Vitis vinifera VIT_07s0151g01110 – Ribosome-recycling factor, chloroplastic [D7TDW8]

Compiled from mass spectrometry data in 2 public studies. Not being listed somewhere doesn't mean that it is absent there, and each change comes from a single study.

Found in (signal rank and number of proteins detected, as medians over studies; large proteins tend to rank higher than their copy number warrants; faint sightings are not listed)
- leaf — #280 of 2900 (1 study)
- leaf (Vitis vinifera with Grapevine red blotch virus) — #300 of 3000 (1 study)
- leaf petiole — #500 of 3900 (1 study)
- leaf petiole (Vitis vinifera with Grapevine red blotch virus) — #580 of 4000 (1 study)
- young leaf — #1000 of 2400 (1 study)
- young leaf (Vitis vinifera with Grapevine red blotch virus) — #1100 of 2400 (1 study)

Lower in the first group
- veraison vs pre-veraison [berry mesocarp of Niagara Rosada grapevine]: 2.2× (n=3)